CADM2, Cell adhesion molecule 2, Homo sapiens

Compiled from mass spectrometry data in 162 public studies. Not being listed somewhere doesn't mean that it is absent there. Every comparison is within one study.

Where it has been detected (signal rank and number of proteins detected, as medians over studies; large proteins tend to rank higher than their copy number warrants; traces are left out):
  neural retina  no. 84 of 810 (1 study)
  temporal cortex  no. 220 of 4800 (2 studies, 140 to 310)
  brainstem  no. 260 of 4000 (1 study)
  cerebral cortex  no. 380 of 5500 (5 studies, 200 to 490)
  parietal cortex  no. 320 of 3700 (1 study)
  motor cortex  no. 320 of 3000 (1 study)
  frontal cortex  no. 340 of 3500 (6 studies, 160 to 800)
  retina  no. 420 of 4100 (2 studies, 360 to 470)
  premotor cortex  no. 400 of 3700 (1 study)
  prefrontal cortex  no. 280 of 1600 (3 studies, 210 to 840)
  hippocampus  no. 450 of 4100 (4 studies, 320 to 660)
  occipital cortex  no. 440 of 3800 (1 study)
  entorhinal cortex  no. 490 of 4800 (1 study)
  substantia nigra  no. 410 of 3200 (4 studies, 180 to 520)
  CA1 region of hippocampus  no. 520 of 5300 (1 study)
  brain  no. 450 of 3800 (5 studies, 78 to 1300)
  sensorimotor cortex  no. 420 of 3200 (1 study)
  high-grade glioma  no. 510 of 4600 (1 study)
  middle temporal gyrus  no. 440 of 3200 (1 study)
  olfactory bulb  no. 430 of 3000 (2 studies, 210 to 640)
  dentate gyrus  no. 570 of 4900 (1 study)
  perirhinal cortex  no. 580 of 4900 (1 study)
  temporal lobe  no. 580 of 3800 (1 study)
  cerebellum  no. 590 of 3700 (5 studies, 210 to 920)
  dorsolateral prefrontal cortex  no. 520 of 2800 (1 study)
  lens  no. 300 of 880 (2 studies, 230 to 370)
  amygdala  no. 450 of 1700 (1 study)
  aqueous humor  no. 310 of 740 (6 studies, 210 to 420)
  vitreous humor  no. 280 of 610 (2 studies, 270 to 290)
  cerebrospinal fluid  no. 360 of 780 (25 studies, middle half 260 to 420)
  urine  no. 570 of 1500 (7 studies, 320 to 1700)
  cerebellar cortex  no. 590 of 1500 (1 study)
  white matter  no. 680 of 2000 (6 studies, 440 to 730)
  cortical organoids  no. 1300 of 4900 (3 studies, 890 to 2700)
  iPSC-derived neurons  no. 1700 of 6900 (5 studies, 1200 to 5600)
  glioblastoma  no. 1400 of 4300 (2 studies, 640 to 2100)
  midbrain organoids  no. 1400 of 4400 (2 studies, 880 to 1800)
  iPSC-derived midbrain dopaminergic neurons  no. 1700 of 6800 (2 studies)
  meninges  no. 1000 of 2400 (1 study)
  medulla oblongata  no. 1200 of 2900 (1 study)
  iPSC-derived dopaminergic neurons  no. 2200 of 8800 (1 study)
  hippocampal graft (Homo sapiens with Mus musculus)  no. 2400 of 7600 (1 study)
  induced neurons  no. 2200 of 6400 (5 studies, 750 to 3900)
  Purkinje cells  no. 1600 of 3400 (1 study)
  iPSC-derived neural cells  no. 2900 of 8300 (1 study)
  differentiated neural progenitor cells  no. 2500 of 5900 (1 study)
  cerebral organoids  no. 2500 of 6100 (3 studies, 2100 to 3900)
  LGG275 astrocytoma cells  no. 2400 of 5300 (1 study)
  iPSC-derived cortical neurons  no. 2500 of 5500 (2 studies, 760 to 4200)
  thoracic aorta  no. 2900 of 6800 (1 study)
  SK-N-BE(2) cells  no. 3200 of 7600 (1 study)
  BE(2)-C cells  no. 3200 of 7400 (1 study)
  SK-N-BE(2)-C cells  no. 2700 of 4700 (1 study)
  craniopharyngioma  no. 3100 of 5300 (1 study)
  cancer cell lines  no. 3800 of 7300 (1 study)
  iPSC-derived neuronal cells  no. 4000 of 7600 (1 study)
  choroid plexus organoids  no. 3700 of 6300 (1 study)
  MIA PaCa-2 cells  no. 3900 of 7000 (1 study)
  skull  no. 3500 of 5100 (1 study)
  Merkel cell carcinoma xenograft tumor (Homo sapiens with Mus musculus)  no. 5200 of 11000 (1 study)
  neurons  no. 4000 of 5800 (1 study)
  iPSC-derived midbrain progenitor cells  no. 4500 of 6700 (1 study)
  medulloblastoma  no. 5400 of 8200 (1 study)
  medulloblastoma tumor  no. 5500 of 8300 (1 study)
  embryoid bodies  no. 6300 of 9000 (1 study)

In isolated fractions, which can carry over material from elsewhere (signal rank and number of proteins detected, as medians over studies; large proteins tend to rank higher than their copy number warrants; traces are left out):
  hippocampus, RIPA buffer extract  no. 69 of 4200 (1 study)
  retina, RIPA buffer extract  no. 88 of 4600 (1 study)
  lens, urea-insoluble fraction  no. 39 of 400 (1 study)
  angular gyrus, Sarkosyl-soluble fraction  no. 220 of 4000 (1 study)
  white matter, extracellular vesicles  no. 240 of 3500 (1 study)
  prefrontal cortex, large extracellular vesicles  no. 150 of 1100 (1 study)
  brain white matter, myelin  no. 310 of 4600 (1 study)
  cerebral cortex, synaptosomes  no. 160 of 840 (1 study)
  retina, lysis buffer extract  no. 420 of 4400 (1 study)
  MIA PaCa-2 cells, cell surface  no. 250 of 1300 (1 study)
  frontal cortex, aggregate-depleted supernatant  no. 270 of 1500 (1 study)
  cerebral cortex, synaptoneurosomes  no. 560 of 5400 (1 study)
  spinal cord, synaptoneurosomes  no. 720 of 5500 (1 study)
  middle frontal gyrus, membranes  no. 410 of 1700 (1 study)
  RS4;11 cells, cell surface  no. 600 of 2600 (1 study)
  hippocampus, lysis buffer extract  no. 780 of 4300 (1 study)
  rhabdomyosarcoma cells, membranes  no. 1000 of 4500 (1 study)
  angular gyrus, sarkosyl-insoluble fraction  no. 1400 of 7500 (1 study)
  NB-EBC1 cells, plasma membrane  no. 1300 of 5000 (1 study)
  neuroblastoma xenograft, plasma membrane  no. 1300 of 4500 (1 study)
  cerebral cortex, microvessels  no. 1700 of 6100 (1 study)

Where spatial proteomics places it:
  plasma membrane  iNeurons

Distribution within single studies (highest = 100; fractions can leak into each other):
  soft tissue cancer cell lines 100, autonomic ganglia cancer cell lines 47, upper aerodigestive tract cancer cell lines 10, esophagus cancer cell lines 7, down to stomach cancer cell lines 6
  HCC1419 cells 100, HCC1143 cells 10, HCC38 cells 6, BT-20 cells 6, down to T47D cells 4
  RS4;11 cells cell surface 100, EBV B lymphoblastoid cells cell surface 17
  fractions of neural stem cells: nucleus 100, whole 28, cytosol 18

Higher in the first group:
  human cerebral organoids derived from stem cells; day 70 vs day 0 of differentiation: 1.9-fold (n=4)
  human cerebral organoids derived from stem cells; day 120 vs day 0 of differentiation: 2.2-fold (n=4)
  10-week cortical organoids differentiated from human induced pluripotent stem cells vs human induced pluripotent stem cells (UCLiOO017-A-1 line); cortical organoids (IDMA medium) vs undifferentiated iPSCs: quantified only in IDMA organoid (n=3)
  10-week cortical organoids differentiated from human induced pluripotent stem cells vs human induced pluripotent stem cells (UCLiOO017-A-1 line); cortical organoids (BrainPhys medium) vs undifferentiated iPSCs: quantified only in BrainPhys organoid (n=3)
  embryoid bodies differentiated from human H9 embryonic stem cells vs human H9 embryonic stem cells; embryoid body differentiation vs undifferentiated stem cells: 2.1-fold (n=3)
  human hiPSC-derived Ngn2-induced neurons vs human hiPSCs; Ngn2-induced neurons (18 days) vs hiPSCs: 12-fold (n=2)
  H9 human embryonic stem cells differentiating into induced neurons by NGN2 induction; day 1 vs day 0 of neuronal differentiation: 1.7-fold (n=2)
  H9 human embryonic stem cells differentiating into induced neurons by NGN2 induction; day 2 vs day 0 of neuronal differentiation: 3.1-fold (n=2)
  H9 human embryonic stem cells differentiating into induced neurons by NGN2 induction; day 4 vs day 0 of neuronal differentiation: 6.7-fold (n=2)
  H9 human embryonic stem cells differentiating into induced neurons by NGN2 induction; day 6 vs day 0 of neuronal differentiation: 7.8-fold (n=2); this study has 3 more such comparisons
  human iPSC-derived NGN2-induced glial-free excitatory neurons (igNeurons) differentiated from iPSCs; 9 days of differentiation vs undifferentiated iPSCs: quantified only in Day 9 (n=3)
  human iPSC-derived NGN2-induced glial-free excitatory neurons (igNeurons) differentiated from iPSCs; day 15 vs day 9 of differentiation: 1.8-fold (n=3)
  human iPSC-derived NGN2-induced glial-free excitatory neurons (igNeurons) differentiated from iPSCs; day 21 vs day 15 of differentiation: 1.8-fold (n=3)
  human iPSC-derived NGN2-induced glial-free excitatory neurons (igNeurons) differentiated from iPSCs; day 40 neurons vs undifferentiated iPSCs: quantified only in Day 40 (n=3)
  human H9 embryonic stem cell-derived induced neurons at day 12 of differentiation; FAM134C-GFP expression vs wild type: 1.4-fold (n=3)
  human KOLF2.1J iPSCs differentiated into neurons in culture; day 3 of neuronal differentiation vs undifferentiated iPSCs: 3.2-fold (n=5)
  human KOLF2.1J iPSCs differentiated into neurons in culture; day 7 of neuronal differentiation vs undifferentiated iPSCs: 8.2-fold (n=5)
  human KOLF2.1J iPSCs differentiated into neurons in culture; day 10 of neuronal differentiation vs undifferentiated iPSCs: 8.5-fold (n=5)
  human KOLF2.1J iPSCs differentiated into neurons in culture; day 14 of neuronal differentiation vs undifferentiated iPSCs: 13-fold (n=5); this study has 2 more such comparisons
  human NGN3-inducible iPSC-derived neurons (NGN3m line) differentiated in culture; day 5 vs day 3 of doxycycline-induced NGN3 differentiation: 3.5-fold (n=3)
  human LUHMES cells differentiated towards neurons in culture; day 15 of differentiation vs day 0, wild type: quantified only in WT day 15 (n=3)
  early-stage non-small cell lung cancer tumours; large cell neuroendocrine carcinoma vs adenocarcinoma: 3.1-fold (n=10)
  primary human myotubes differentiated in culture from skeletal muscle myoblasts in serum-free medium; IGF1 supplementation vs none, day 5 of differentiation: 1.7-fold (n=4)
  primary human myotubes differentiated in culture from skeletal muscle myoblasts in serum-free medium; IGF1 supplementation vs none, day 9 of differentiation: 2.1-fold (n=4)
  human NCI-H1944 lung adenocarcinoma cells; IFN-γ (48 h) vs no IFN-γ, both with negative control siRNA: 1.4-fold (n=3)

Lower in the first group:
  human A673 Ewing sarcoma cells; 3D culture vs 2D adherent culture, control shGFP cells: 1.9-fold (n=3)
  cerebrospinal fluid from human patients; subarachnoid hemorrhage vs control: 2.3-fold (n=4)
  small extracellular vesicles from the supernatant of human iPSC-derived astrocytes; TNFα and IL-1β stimulation (14 days) vs unstimulated: quantified only in resting D14 (n=5)
  human iPSC-derived (KOLF2.1J) neurons differentiated for 21 days; HSV-1 (MOI 1, 5 days) vs mock infection: 1.5-fold (n=3)
  human Ff-I01 iPSCs differentiated into hepatocyte-like cells in 2D culture; day 7 of differentiation vs day 0 iPSCs: 6.1-fold (n=3)
  human Ff-I01 iPSCs differentiated into hepatocyte-like cells in 2D culture; day 9 of differentiation vs day 0 iPSCs: 5.2-fold (n=3)
  human Ff-I01 iPSCs differentiated into hepatocyte-like cells in 2D culture; day 11 of differentiation vs day 0 iPSCs: 7.4-fold (n=3)
  human Ff-I01 iPSCs differentiated into hepatocyte-like cells in 2D culture; day 13 of differentiation vs day 0 iPSCs: 8-fold (n=3); this study has 2 more such comparisons
  human induced pluripotent stem cell-derived retinal pigment epithelium monolayers; 12 h after enzymatic dissociation vs undissociated monolayer: 1.5-fold (n=3)
  human induced pluripotent stem cell-derived retinal pigment epithelium monolayers; 48 h after enzymatic dissociation vs undissociated monolayer: 2.5-fold (n=3)

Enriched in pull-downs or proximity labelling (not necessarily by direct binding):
  StcE E447D mucin pull-downs from human OVCAR-3 ovarian cancer cell lysate vs human OVCAR-3 ovarian cancer cell lysate; StcE E447D pull-down vs unenriched lysate: 130-fold (n=3)
  streptavidin pull-downs from patient-derived glioblastoma culture U3017MG; surface-biotinylated capture vs control capture, hypoxia: 38-fold (n=3)
  streptavidin pull-downs from patient-derived glioblastoma culture U3017MG; endocytosed biotinylated capture vs control capture, hypoxia: 11-fold (n=3)

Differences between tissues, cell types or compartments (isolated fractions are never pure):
  extracellular vesicles isolated by density gradient from postmortem brain tissue of individuals with Alzheimer's disease; density fraction 4 (endo-lysosomal-enriched EVs) vs fraction 1 (plasma membrane-enriched EVs): 1.7-fold lower (n=8)
  extracellular vesicles isolated by density gradient from postmortem brain tissue of individuals with Alzheimer's disease; density fraction 8 vs fraction 1: 2.8-fold lower (n=5)
  cortical brain tissue of healthy adult humans; isolated cerebral vessels vs bulk cortical tissue: 12-fold lower (n=4)
  Homo sapiens cerebrospinal fluid; extracellular vesicles vs input CSF: 4-fold lower (n=2, technical repeats)
  human neural stem cells; nucleus vs whole cell input: 2.9-fold higher (n=4)
  human neural stem cells; nucleus vs cytosol: 5-fold higher (n=4)
  Homo sapiens prefrontal cortex; large EVs vs small EVs, both from non-demented controls: 2.3-fold higher (n=3, technical repeats)
  Homo sapiens cell surface; RS4;11 B-ALL cells vs EBV B lymphoblastoid cells: 5.9-fold higher (n=3)
  Homo sapiens white matter; purified myelin vs white matter homogenate: 2.9-fold higher (n=2)

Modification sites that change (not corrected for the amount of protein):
  Y171 phosphorylation (Q8N3J6): human PANC-1 pancreatic carcinoma cells; vvDD-IL2 vaccinia virus infection vs mock: 1.5-fold higher (n=4)